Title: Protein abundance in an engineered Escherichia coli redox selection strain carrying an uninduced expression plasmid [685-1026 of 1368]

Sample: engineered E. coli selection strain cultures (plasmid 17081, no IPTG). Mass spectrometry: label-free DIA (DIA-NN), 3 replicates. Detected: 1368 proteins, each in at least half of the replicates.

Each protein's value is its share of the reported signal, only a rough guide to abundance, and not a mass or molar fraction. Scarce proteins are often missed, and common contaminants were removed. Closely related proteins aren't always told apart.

  proP (Proline/betaine transporter) — 140 ppm
  murA (UDP-N-acetylglucosamine 1-carboxyvinyltransferase) — 140 ppm
  narZ (Respiratory nitrate reductase 2 alpha chain) — 140 ppm
  glcE (Glycolate oxidase subunit GlcE) — 140 ppm
  nrdB (Ribonucleoside-diphosphate reductase 1 subunit beta) — 140 ppm
  rcsB (Transcriptional regulatory protein RcsB) — 140 ppm
  greA (Transcription elongation factor GreA) — 140 ppm
  dolP (Outer membrane lipoprotein DolP) — 140 ppm
  yejM (Inner membrane protein YejM) — 140 ppm
  chrR (Quinone reductase) — 140 ppm
  yjiA (Zinc chaperone YjiA) — 140 ppm
  yhjG (AsmA family protein YhjG) — 140 ppm
  tmaR (Pole-localizer protein TmaR) — 140 ppm
  galE (UDP-glucose 4-epimerase) — 140 ppm
  ybhC (Putative acyl-CoA thioester hydrolase YbhC) — 140 ppm
  pitA (Low-affinity inorganic phosphate transporter PitA) — 140 ppm
  hpt (Hypoxanthine phosphoribosyltransferase) — 140 ppm
  sstT (Serine/threonine transporter SstT) — 130 ppm
  uspF (Universal stress protein F) — 130 ppm
  mnmE (tRNA modification GTPase MnmE) — 130 ppm
  aas (Bifunctional protein Aas) — 130 ppm
  sseA (3-mercaptopyruvate sulfurtransferase) — 130 ppm
  proB (Glutamate 5-kinase) — 130 ppm
  cdd (Cytidine deaminase) — 130 ppm
  nuoH (NADH-quinone oxidoreductase subunit H) — 130 ppm
  nfuA (Fe/S biogenesis protein NfuA) — 130 ppm
  add (Adenosine deaminase) — 130 ppm
  mgtA (Magnesium-transporting ATPase, P-type 1) — 130 ppm
  lysU (Lysine--tRNA ligase, heat inducible) — 130 ppm
  glnE (Bifunctional glutamine synthetase adenylyltransferase/adenylyl-removing enzyme) — 130 ppm
  mipA (MltA-interacting protein) — 130 ppm
  folD (Bifunctional protein FolD) — 130 ppm
  ybiS (Probable L,D-transpeptidase YbiS) — 130 ppm
  thiG (Thiazole synthase) — 130 ppm
  grxD (Glutaredoxin 4) — 130 ppm
  mpl (UDP-N-acetylmuramate--L-alanyl-gamma-D-glutamyl-meso-2,6-diaminoheptandioate ligase) — 130 ppm
  ybdL (Methionine aminotransferase) — 130 ppm
  ybdK (Putative glutamate--cysteine ligase 2) — 130 ppm
  purD (Phosphoribosylamine--glycine ligase) — 130 ppm
  glnQ (Glutamine transport ATP-binding protein GlnQ) — 130 ppm
  fnr (Fumarate and nitrate reduction regulatory protein) — 130 ppm
  guaC (GMP reductase) — 120 ppm
  rpiA (Ribose-5-phosphate isomerase A) — 120 ppm
  pcnB (Poly(A) polymerase I) — 120 ppm
  yibN (Uncharacterized protein YibN) — 120 ppm
  cstA (Peptide transporter CstA) — 120 ppm
  msrA (Peptide methionine sulfoxide reductase MsrA) — 120 ppm
  artP (Arginine transport ATP-binding protein ArtP) — 120 ppm
  yhiI (Uncharacterized protein YhiI) — 120 ppm
  dmsA (Dimethyl sulfoxide reductase DmsA) — 120 ppm
  yeiG (S-formylglutathione hydrolase YeiG) — 120 ppm
  dcyD (D-cysteine desulfhydrase) — 120 ppm
  uvrC (UvrABC system protein C) — 120 ppm
  ruvB (Holliday junction branch migration complex subunit RuvB) — 120 ppm
  yghU (Disulfide-bond oxidoreductase YghU) — 120 ppm
  yggT (Uncharacterized protein YggT) — 120 ppm
  nagE (PTS system N-acetylglucosamine-specific EIICBA component) — 120 ppm
  ptrB (Protease 2) — 120 ppm
  lysA (Diaminopimelate decarboxylase) — 120 ppm
  era (GTPase Era) — 120 ppm
  glnD (Bifunctional uridylyltransferase/uridylyl-removing enzyme) — 120 ppm
  glrR (Transcriptional regulatory protein GlrR) — 120 ppm
  pdxB (Erythronate-4-phosphate dehydrogenase) — 120 ppm
  nfsB (Oxygen-insensitive NAD(P)H nitroreductase) — 120 ppm
  plsX (Phosphate acyltransferase) — 120 ppm
  hscA (Chaperone protein HscA) — 120 ppm
  yggE (Uncharacterized protein YggE) — 120 ppm
  malF (Maltose/maltodextrin transport system permease protein MalF) — 120 ppm
  yceH (UPF0502 protein YceH) — 120 ppm
  rnc (Ribonuclease 3) — 120 ppm
  yhjJ (Protein YhjJ) — 120 ppm
  ydcL (Uncharacterized lipoprotein YdcL) — 120 ppm
  rbfA (30S ribosome-binding factor) — 120 ppm
  prmB (Ribosomal protein uL3 glutamine methyltransferase) — 120 ppm
  ygaM (Uncharacterized protein YgaM) — 120 ppm
  glpK (Glycerol kinase) — 120 ppm
  crl (Sigma factor-binding protein Crl) — 110 ppm
  ydgJ (Uncharacterized oxidoreductase YdgJ) — 110 ppm
  cpxA (Sensor histidine kinase CpxA) — 110 ppm
  ydhF (Oxidoreductase YdhF) — 110 ppm
  yciO (Uncharacterized protein YciO) — 110 ppm
  menB (1,4-dihydroxy-2-naphthoyl-CoA synthase) — 110 ppm
  aroH (Phospho-2-dehydro-3-deoxyheptonate aldolase, Trp-sensitive) — 110 ppm
  galM (Aldose 1-epimerase) — 110 ppm
  argC (N-acetyl-gamma-glutamyl-phosphate reductase) — 110 ppm
  mscK (Mechanosensitive channel MscK) — 110 ppm
  hcxA (Hydroxycarboxylate dehydrogenase A) — 110 ppm
  dcrB (Inner membrane lipoprotein DcrB) — 110 ppm
  xthA (Exodeoxyribonuclease III) — 110 ppm
  yccU (Uncharacterized protein YccU) — 110 ppm
  treF (Cytoplasmic trehalase) — 110 ppm
  frmA (S-(hydroxymethyl)glutathione dehydrogenase) — 110 ppm
  nuoA (NADH-quinone oxidoreductase subunit A) — 110 ppm
  pxpC (5-oxoprolinase subunit C) — 110 ppm
  yceF (7-methyl-GTP pyrophosphatase) — 110 ppm
  cydC (Glutathione/L-cysteine transport system ATP-binding/permease protein CydC) — 110 ppm
  proXp-y (Multifunctional Ser/Thr-tRNA deacylase ProXp-y) — 110 ppm
  xseA (Exodeoxyribonuclease 7 large subunit) — 110 ppm
  exbB (Biopolymer transport protein ExbB) — 110 ppm
  agp (Glucose-1-phosphatase) — 110 ppm
  ydcS (Bifunctional polyhydroxybutyrate synthase / ABC transporter periplasmic binding protein) — 110 ppm
  yceI (Protein YceI) — 110 ppm
  selA (L-seryl-tRNA(Sec) selenium transferase) — 110 ppm
  atpC (ATP synthase epsilon chain) — 110 ppm
  rpoZ (DNA-directed RNA polymerase subunit omega) — 100 ppm
  yibF (Uncharacterized GST-like protein YibF) — 100 ppm
  elbB (Glyoxalase ElbB) — 100 ppm
  suhB (Nus factor SuhB) — 100 ppm
  tyrR (HTH-type transcriptional regulatory protein TyrR) — 100 ppm
  zipA (Cell division protein ZipA) — 100 ppm
  wzzE (ECA polysaccharide chain length modulation protein) — 100 ppm
  pdxJ (Pyridoxine 5'-phosphate synthase) — 100 ppm
  helD (DNA helicase IV) — 100 ppm
  relA (GTP pyrophosphokinase) — 100 ppm
  lolD (Lipoprotein-releasing system ATP-binding protein LolD) — 100 ppm
  rsgA (Small ribosomal subunit biogenesis GTPase RsgA) — 100 ppm
  mdoD (Glucans biosynthesis protein D) — 100 ppm
  mgsA (Methylglyoxal synthase) — 100 ppm
  mlaD (Intermembrane phospholipid transport system binding protein MlaD) — 100 ppm
  trmJ (tRNA (cytidine/uridine-2'-O-)-methyltransferase TrmJ) — 100 ppm
  rpe (Ribulose-phosphate 3-epimerase) — 100 ppm
  ychF (Ribosome-binding ATPase YchF) — 99 ppm
  yadG (Uncharacterized ABC transporter ATP-binding protein YadG) — 99 ppm
  ddlA (D-alanine--D-alanine ligase A) — 99 ppm
  gss (Bifunctional glutathionylspermidine synthetase/amidase) — 99 ppm
  pyrF (Orotidine 5'-phosphate decarboxylase) — 99 ppm
  yedD (Uncharacterized lipoprotein YedD) — 99 ppm
  gpt (Xanthine-guanine phosphoribosyltransferase) — 99 ppm
  speE (Polyamine aminopropyltransferase) — 98 ppm
  bcp (Peroxiredoxin Bcp) — 98 ppm
  ptsN (Nitrogen regulatory protein) — 98 ppm
  yciK (Uncharacterized oxidoreductase YciK) — 98 ppm
  spoT (Bifunctional (p)ppGpp synthase/hydrolase SpoT) — 98 ppm
  ycdY (Chaperone protein YcdY) — 98 ppm
  rsmA (Ribosomal RNA small subunit methyltransferase A) — 97 ppm
  nadR (Trifunctional NAD biosynthesis/regulator protein NadR) — 97 ppm
  rpmE (Large ribosomal subunit protein bL31) — 97 ppm
  dksA (RNA polymerase-binding transcription factor DksA) — 97 ppm
  yagU (Inner membrane protein YagU) — 96 ppm
  iscU (Iron-sulfur cluster assembly scaffold protein IscU) — 96 ppm
  fur (Ferric uptake regulation protein) — 96 ppm
  ftnA (Bacterial non-heme ferritin) — 96 ppm
  rseB (Sigma-E factor regulatory protein RseB) — 95 ppm
  bioD1 (ATP-dependent dethiobiotin synthetase BioD 1) — 95 ppm
  lolA (Outer-membrane lipoprotein carrier protein) — 94 ppm
  ispB (Octaprenyl diphosphate synthase) — 94 ppm
  lnt (Apolipoprotein N-acyltransferase) — 94 ppm
  aroB (3-dehydroquinate synthase) — 94 ppm
  btuB (Vitamin B12 transporter BtuB) — 93 ppm
  ppiA (Peptidyl-prolyl cis-trans isomerase A) — 93 ppm
  secB (Protein-export protein SecB) — 93 ppm
  mlaA (Intermembrane phospholipid transport system lipoprotein MlaA) — 92 ppm
  ynhG (Probable L,D-transpeptidase YnhG) — 92 ppm
  mrp (Iron-sulfur cluster carrier protein) — 92 ppm
  nanR (HTH-type transcriptional repressor NanR) — 91 ppm
  dppB (Dipeptide transport system permease protein DppB) — 91 ppm
  fumC (Fumarate hydratase class II) — 91 ppm
  yqhC (HTH-type transcriptional regulator YqhC) — 90 ppm
  purK (N5-carboxyaminoimidazole ribonucleotide synthase) — 90 ppm
  erpA (Iron-sulfur cluster insertion protein ErpA) — 89 ppm
  nadA (Quinolinate synthase) — 88 ppm
  ydcF (Protein YdcF) — 88 ppm
  hemE (Uroporphyrinogen decarboxylase) — 87 ppm
  yejK (Nucleoid-associated protein YejK) — 87 ppm
  cycA (D-serine/D-alanine/glycine transporter) — 85 ppm
  fadI (3-ketoacyl-CoA thiolase FadI) — 85 ppm
  nuoL (NADH-quinone oxidoreductase subunit L) — 85 ppm
  wcaA (Putative colanic acid biosynthesis glycosyl transferase WcaA) — 85 ppm
  rimO (Ribosomal protein uS12 methylthiotransferase RimO) — 85 ppm
  rdgC (Recombination-associated protein RdgC) — 84 ppm
  yeaH (UPF0229 protein YeaH) — 84 ppm
  lexA (LexA repressor) — 84 ppm
  ibaG (Acid stress protein IbaG) — 84 ppm
  gloC (Hydroxyacylglutathione hydrolase GloC) — 84 ppm
  stpA (DNA-binding protein StpA) — 83 ppm
  yggX (Probable Fe(2+)-trafficking protein) — 83 ppm
  rhlE (ATP-dependent RNA helicase RhlE) — 83 ppm
  proX (Glycine betaine/proline betaine-binding periplasmic protein) — 83 ppm
  ysgA (Putative carboxymethylenebutenolidase) — 83 ppm
  ybeD (UPF0250 protein YbeD) — 83 ppm
  nagB (Glucosamine-6-phosphate deaminase) — 82 ppm
  cbpA (Curved DNA-binding protein) — 82 ppm
  ubiB (Probable protein kinase UbiB) — 82 ppm
  nagD (Ribonucleotide monophosphatase NagD) — 81 ppm
  lepB (Signal peptidase I) — 81 ppm
  rfbD (dTDP-4-dehydrorhamnose reductase) — 81 ppm
  yhjE (Inner membrane metabolite transport protein YhjE) — 80 ppm
  yicH (AsmA family protein YicH) — 80 ppm
  yeaO (Uncharacterized protein YeaO) — 80 ppm
  pstS (Phosphate-binding protein PstS) — 79 ppm
  lpoB (Penicillin-binding protein activator LpoB) — 79 ppm
  fic (Probable protein adenylyltransferase Fic) — 79 ppm
  tsaC (Threonylcarbamoyl-AMP synthase) — 79 ppm
  dppD (Dipeptide transport ATP-binding protein DppD) — 79 ppm
  ribD (Riboflavin biosynthesis protein RibD) — 79 ppm
  oppD (Oligopeptide transport ATP-binding protein OppD) — 79 ppm
  rmf (Ribosome modulation factor) — 78 ppm
  aroP (Aromatic amino acid transport protein AroP) — 77 ppm
  avtA (Valine--pyruvate aminotransferase) — 77 ppm
  murF (UDP-N-acetylmuramoyl-tripeptide--D-alanyl-D-alanine ligase) — 77 ppm
  macA (Macrolide export protein MacA) — 77 ppm
  modF (ABC transporter ATP-binding protein ModF) — 77 ppm
  zapB (Cell division protein ZapB) — 76 ppm
  cysB (HTH-type transcriptional regulator CysB) — 76 ppm
  qmcA (Protein QmcA) — 76 ppm
  fhuA (Ferrichrome outer membrane transporter/phage receptor) — 76 ppm
  pspB (Phage shock protein B) — 75 ppm
  fabY (Probable acyltransferase FabY) — 75 ppm
  yqgE (UPF0301 protein YqgE) — 75 ppm
  fldA (Flavodoxin 1) — 75 ppm
  yeiP (Elongation factor P-like protein) — 75 ppm
  ydeI (Uncharacterized protein YdeI) — 75 ppm
  pliG (Inhibitor of g-type lysozyme) — 74 ppm
  ecnB (Entericidin B) — 74 ppm
  cueO (Multicopper oxidase CueO) — 74 ppm
  recC (RecBCD enzyme subunit RecC) — 73 ppm
  msrC (Free methionine-R-sulfoxide reductase) — 73 ppm
  yfeX (Dye-decolorizing peroxidase YfeX) — 73 ppm
  ybhG (UPF0194 membrane protein YbhG) — 72 ppm
  folX (Dihydroneopterin triphosphate 2'-epimerase) — 72 ppm
  cysH (Phosphoadenosine 5'-phosphosulfate reductase) — 72 ppm
  artI (Putative ABC transporter arginine-binding protein 2) — 72 ppm
  alr (Alanine racemase, biosynthetic) — 72 ppm
  cysG (Siroheme synthase) — 72 ppm
  tdh (L-threonine 3-dehydrogenase) — 71 ppm
  yggS (Pyridoxal phosphate homeostasis protein) — 71 ppm
  dut (Deoxyuridine 5'-triphosphate nucleotidohydrolase) — 71 ppm
  fdoG (Formate dehydrogenase-O major subunit) — 70 ppm
  nfi (Endonuclease V) — 70 ppm
  wecE (dTDP-4-amino-4,6-dideoxygalactose transaminase) — 70 ppm
  mrcA (Penicillin-binding protein 1A) — 70 ppm
  rnk (Regulator of nucleoside diphosphate kinase) — 70 ppm
  oppB (Oligopeptide transport system permease protein OppB) — 70 ppm
  gldA (Glycerol dehydrogenase) — 70 ppm
  sra (Stationary-phase-induced ribosome-associated protein) — 70 ppm
  hslO (33 kDa chaperonin) — 70 ppm
  kdgR (HTH-type transcriptional regulator KdgR) — 69 ppm
  yeeN (Probable transcriptional regulatory protein YeeN) — 69 ppm
  iadA (Isoaspartyl dipeptidase) — 69 ppm
  actP (Cation/acetate symporter ActP) — 69 ppm
  ybiV (Sugar phosphatase YbiV) — 69 ppm
  galK (Galactokinase) — 69 ppm
  yfgM (Ancillary SecYEG translocon subunit) — 68 ppm
  cmk (Cytidylate kinase) — 68 ppm
  ftsE (Cell division ATP-binding protein FtsE) — 68 ppm
  queC (7-cyano-7-deazaguanine synthase) — 67 ppm
  proC (Pyrroline-5-carboxylate reductase) — 67 ppm
  rimP (Ribosome maturation factor RimP) — 67 ppm
  cydD (Glutathione/L-cysteine transport system ATP-binding/permease protein CydD) — 67 ppm
  thiM (Hydroxyethylthiazole kinase) — 66 ppm
  cobB (NAD-dependent protein deacylase) — 66 ppm
  ygiM (Uncharacterized protein YgiM) — 66 ppm
  cspA (Cold shock protein CspA) — 65 ppm
  sapA (Probable ABC transporter periplasmic-binding protein SapA) — 65 ppm
  pflA (Pyruvate formate-lyase 1-activating enzyme) — 65 ppm
  ahr (Aldehyde reductase Ahr) — 65 ppm
  smpB (SsrA-binding protein) — 64 ppm
  ppsR (Phosphoenolpyruvate synthase regulatory protein) — 64 ppm
  cysM (Cysteine synthase B) — 64 ppm
  znuC (Zinc import ATP-binding protein ZnuC) — 64 ppm
  ycaR (UPF0434 protein YcaR) — 64 ppm
  spy (Periplasmic chaperone Spy) — 64 ppm
  ybaK (Cys-tRNA(Pro)/Cys-tRNA(Cys) deacylase YbaK) — 63 ppm
  darP (Dual-action ribosomal maturation protein DarP) — 63 ppm
  yecA (Uncharacterized protein YecA) — 63 ppm
  wcaI (Putative colanic acid biosynthesis glycosyl transferase WcaI) — 63 ppm
  mnmA (tRNA-specific 2-thiouridylase MnmA) — 62 ppm
  cysQ (3'(2'),5'-bisphosphate nucleotidase CysQ) — 62 ppm
  ybiU (Uncharacterized protein YbiU) — 62 ppm
  rsuA (Ribosomal small subunit pseudouridine synthase A) — 62 ppm
  thiF (Sulfur carrier protein ThiS adenylyltransferase) — 62 ppm
  yhbY (RNA-binding protein YhbY) — 61 ppm
  fruA (PTS system fructose-specific EIIB'BC component) — 61 ppm
  ycdX (Probable phosphatase YcdX) — 61 ppm
  yeaD (Putative glucose-6-phosphate 1-epimerase) — 61 ppm
  nagA (N-acetylglucosamine-6-phosphate deacetylase) — 61 ppm
  engB (Probable GTP-binding protein EngB) — 61 ppm
  fmt (Methionyl-tRNA formyltransferase) — 61 ppm
  pyrH (Uridylate kinase) — 61 ppm
  mukE (Chromosome partition protein MukE) — 60 ppm
  pqiB (Intermembrane transport protein PqiB) — 60 ppm
  ydhS (Uncharacterized protein YdhS) — 60 ppm
  ugpQ (Glycerophosphodiester phosphodiesterase, cytoplasmic) — 60 ppm
  yedP (Mannosyl-3-phosphoglycerate phosphatase) — 60 ppm
  nnr (Bifunctional NAD(P)H-hydrate repair enzyme Nnr) — 60 ppm
  gpsA (Glycerol-3-phosphate dehydrogenase [NAD(P)+]) — 59 ppm
  bioA (Adenosylmethionine-8-amino-7-oxononanoate aminotransferase) — 59 ppm
  azoR (FMN-dependent NADH:quinone oxidoreductase) — 59 ppm
  ribC (Riboflavin synthase) — 58 ppm
  pth (Peptidyl-tRNA hydrolase) — 58 ppm
  speC (Constitutive ornithine decarboxylase) — 58 ppm
  ymdB (O-acetyl-ADP-ribose deacetylase) — 58 ppm
  glnG (DNA-binding transcriptional regulator NtrC) — 58 ppm
  mlaE (Intermembrane phospholipid transport system permease protein MlaE) — 57 ppm
  yciI (Protein YciI) — 57 ppm
  mscL (Large-conductance mechanosensitive channel) — 57 ppm
  rcsC (Sensor histidine kinase RcsC) — 57 ppm
  thrB (Homoserine kinase) — 57 ppm
  parE (DNA topoisomerase 4 subunit B) — 57 ppm
  hisF (Imidazole glycerol phosphate synthase subunit HisF) — 56 ppm
  amyA (Cytoplasmic alpha-amylase) — 55 ppm
  obgE (GTPase ObgE/CgtA) — 55 ppm
  udk (Uridine kinase) — 55 ppm
  zapE (Cell division protein ZapE) — 55 ppm
  zapD (Cell division protein ZapD) — 55 ppm
  atpB (ATP synthase subunit a) — 55 ppm
  dcd (dCTP deaminase) — 55 ppm
  mutL (DNA mismatch repair protein MutL) — 55 ppm
  ycbZ (Putative Lon protease homolog) — 55 ppm
  lapB (Lipopolysaccharide assembly protein B) — 54 ppm
  yhbO (Protein/nucleic acid deglycase 2) — 54 ppm
  ispA (Farnesyl diphosphate synthase) — 54 ppm
  thiL (Thiamine-monophosphate kinase) — 53 ppm
  ftsI (Peptidoglycan D,D-transpeptidase FtsI) — 53 ppm
  tolQ (Tol-Pal system protein TolQ) — 53 ppm
  nlpD (Murein hydrolase activator NlpD) — 53 ppm
  lysP (Lysine-specific permease LysP) — 53 ppm
  tcyP (L-cystine transporter TcyP) — 53 ppm
  ribF (Bifunctional riboflavin kinase/FMN adenylyltransferase) — 52 ppm
  aroE (Shikimate dehydrogenase (NADP(+))) — 52 ppm
  ubiF (3-demethoxyubiquinol 3-hydroxylase) — 51 ppm
  uspG (Universal stress protein UP12) — 51 ppm
  narK (Nitrate/nitrite antiporter NarK) — 51 ppm
  yhfK (Uncharacterized protein YhfK) — 50 ppm
  ybaB (Nucleoid-associated protein YbaB) — 50 ppm
  thyA (Thymidylate synthase) — 50 ppm
  yccF (Inner membrane protein YccF) — 50 ppm
  yiiM (Protein YiiM) — 50 ppm
  lptE (LPS-assembly lipoprotein LptE) — 50 ppm
  argP (HTH-type transcriptional regulator ArgP) — 50 ppm
  yniA (Probable ketoamine kinase YniA) — 50 ppm
  truD (tRNA pseudouridine synthase D) — 49 ppm
  nhaB (Na(+)/H(+) antiporter NhaB) — 49 ppm
  gmk (Guanylate kinase) — 49 ppm
  ubiI (2-octaprenylphenol hydroxylase) — 49 ppm
  accB (Biotin carboxyl carrier protein of acetyl-CoA carboxylase) — 49 ppm
  yehZ (Glycine betaine-binding protein YehZ) — 49 ppm
  yjdM (Protein YjdM) — 49 ppm
  ygiF (Inorganic triphosphatase) — 49 ppm
  yceB (Uncharacterized lipoprotein YceB) — 49 ppm
  ybaL (Putative cation/proton antiporter YbaL) — 49 ppm
  grxC (Glutaredoxin 3) — 48 ppm